Title: Negative-ion lipids of retina from female Cre-negative control mice

These retinas come from female Cre-negative mice used as controls in a study of conditional deletion of ABCA1 and ABCG1 in the retinal pigment epithelium or in macrophages. Both genes encode ABC transporters that move cholesterol and phospholipids out of cells onto lipid acceptors such as apolipoprotein A-I and HDL. Because these animals lack Cre, neither transporter is deleted. Negative-ion LC-MS favours acidic lipids and free fatty acids, such as phosphatidylserine, phosphatidylinositol and phosphatidylglycerol.

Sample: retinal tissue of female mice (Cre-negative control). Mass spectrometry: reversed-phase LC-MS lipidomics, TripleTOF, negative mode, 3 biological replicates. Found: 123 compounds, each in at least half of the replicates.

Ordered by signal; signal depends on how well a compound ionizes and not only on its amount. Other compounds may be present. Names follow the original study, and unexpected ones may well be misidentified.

{"rank": 1, "compound": "PS 40:6"}
{"rank": 2, "compound": "Arachidonic acid"}
{"rank": 3, "compound": "PS 38:4"}
{"rank": 4, "compound": "FA 18:1"}
{"rank": 5, "compound": "PE 44:12"}
{"rank": 6, "compound": "PC 34:1"}
{"rank": 7, "compound": "PS 44:12"}
{"rank": 8, "compound": "PC 32:0"}
{"rank": 9, "compound": "PI 38:4"}
{"rank": 10, "compound": "PC 36:1"}
{"rank": 11, "compound": "FA 20:0"}
{"rank": 12, "compound": "PC 40:6"}
{"rank": 13, "compound": "PC 38:6"}
{"rank": 14, "compound": "PS 44:11"}
{"rank": 15, "compound": "FA 18:2"}
{"rank": 16, "compound": "PE 36:1"}
{"rank": 17, "compound": "PS 38:3"}
{"rank": 18, "compound": "PE P-38:3"}
{"rank": 19, "compound": "PG 36:2"}
{"rank": 20, "compound": "PE P-36:3"}
{"rank": 21, "compound": "PG 34:1"}
{"rank": 22, "compound": "PC 44:12"}
{"rank": 23, "compound": "PE 38:3"}
{"rank": 24, "compound": "PE 42:9"}
{"rank": 25, "compound": "PC 38:4"}
{"rank": 26, "compound": "FA 22:0"}
{"rank": 27, "compound": "PI 36:4"}
{"rank": 28, "compound": "PS 36:2"}
{"rank": 29, "compound": "PE P-34:1"}
{"rank": 30, "compound": "FA 20:1"}
{"rank": 31, "compound": "PC 32:1"}
{"rank": 32, "compound": "PC 36:4"}
{"rank": 33, "compound": "PS 40:4"}
{"rank": 34, "compound": "PC 36:2"}
{"rank": 35, "compound": "PG 38:4"}
{"rank": 36, "compound": "PS 44:10"}
{"rank": 37, "compound": "PC 34:2"}
{"rank": 38, "compound": "PC 38:5"}
{"rank": 39, "compound": "PE P-34:2"}
{"rank": 40, "compound": "FA 20:2"}
{"rank": 41, "compound": "PE 42:10"}
{"rank": 42, "compound": "FA 24:0"}
{"rank": 43, "compound": "PE 44:10"}
{"rank": 44, "compound": "PC 36:3"}
{"rank": 45, "compound": "PE 36:3"}
{"rank": 46, "compound": "PG 36:4"}
{"rank": 47, "compound": "PG 40:6"}
{"rank": 48, "compound": "PG 44:12"}
{"rank": 49, "compound": "PE P-42:5"}
{"rank": 50, "compound": "PC 38:3"}
{"rank": 51, "compound": "PC 40:7"}
{"rank": 52, "compound": "PS 38:5"}
{"rank": 53, "compound": "PC 30:0"}
{"rank": 54, "compound": "FA 22:1"}
{"rank": 55, "compound": "PE P-32:0"}
{"rank": 56, "compound": "PC 38:2"}
{"rank": 57, "compound": "PE 42:6"}
{"rank": 58, "compound": "PC 36:0"}
{"rank": 59, "compound": "Cer 18:1;O2/18:0"}
{"rank": 60, "compound": "PG 38:6"}
{"rank": 61, "compound": "PS 34:1"}
{"rank": 62, "compound": "PE 40:9"}
{"rank": 63, "compound": "PC 31:0"}
{"rank": 64, "compound": "PC 38:1"}
{"rank": 65, "compound": "PE 38:1"}
{"rank": 66, "compound": "PC 35:1"}
{"rank": 67, "compound": "PE 32:0"}
{"rank": 68, "compound": "PS 40:7"}
{"rank": 69, "compound": "PE P-38:2"}
{"rank": 70, "compound": "PG 36:3"}
{"rank": 71, "compound": "PC 37:6"}
{"rank": 72, "compound": "Cer 18:1;O2/16:0"}
{"rank": 73, "compound": "PC 34:3"}
{"rank": 74, "compound": "PC 40:4"}
{"rank": 75, "compound": "PC 33:1"}
{"rank": 76, "compound": "PG 32:0"}
{"rank": 77, "compound": "PG 38:5"}
{"rank": 78, "compound": "PE P-38:1"}
{"rank": 79, "compound": "PE 36:0"}
{"rank": 80, "compound": "PS 42:7"}
{"rank": 81, "compound": "PC 39:6"}
{"rank": 82, "compound": "PS 42:9"}
{"rank": 83, "compound": "PG 44:11"}
{"rank": 84, "compound": "PC 42:6"}
{"rank": 85, "compound": "FA 22:3"}
{"rank": 86, "compound": "PS 36:4"}
{"rank": 87, "compound": "PE P-32:1"}
{"rank": 88, "compound": "PE 41:6"}
{"rank": 89, "compound": "PI 36:2"}
{"rank": 90, "compound": "PG 34:2"}
{"rank": 91, "compound": "PS 42:10"}
{"rank": 92, "compound": "PC 36:5"}
{"rank": 93, "compound": "PG 40:7"}
{"rank": 94, "compound": "PS 38:6"}
{"rank": 95, "compound": "FA 24:1"}
{"rank": 96, "compound": "PG 40:8"}
{"rank": 97, "compound": "PC 36:6"}
{"rank": 98, "compound": "FA 22:2"}
{"rank": 99, "compound": "PS 42:11"}
{"rank": 100, "compound": "PC 37:4"}
{"rank": 101, "compound": "PS 42:6"}
{"rank": 102, "compound": "PC 33:2"}
{"rank": 103, "compound": "PG 42:10"}
{"rank": 104, "compound": "CL 72:5"}
{"rank": 105, "compound": "PE 37:4"}
{"rank": 106, "compound": "PC 32:2"}
{"rank": 107, "compound": "PG 42:9"}
{"rank": 108, "compound": "CL 72:4"}
{"rank": 109, "compound": "PS 34:2"}
{"rank": 110, "compound": "PS 40:8"}
{"rank": 111, "compound": "PG 33:0"}
{"rank": 112, "compound": "CL 74:7"}
{"rank": 113, "compound": "PC 42:7"}
{"rank": 114, "compound": "PG 44:10"}
{"rank": 115, "compound": "PG 36:5"}
{"rank": 116, "compound": "PE 35:0"}
{"rank": 117, "compound": "CL 70:3"}
{"rank": 118, "compound": "PC 40:2"}
{"rank": 119, "compound": "CL 76:11"}
{"rank": 120, "compound": "PE 40:10"}
{"rank": 121, "compound": "PC 28:0"}
{"rank": 122, "compound": "FA 24:3"}
{"rank": 123, "compound": "PE 35:4"}

Docosahexaenoic acid-bearing species stand out: PS 40:6, PE 44:12 (most likely two 22:6 chains) and PS 44:12 rank high, which fits the DHA-rich disc membranes of photoreceptor outer segments. Free arachidonic acid and other free fatty acids are prominent, and free fatty acids can rise quickly after tissue collection through phospholipase activity.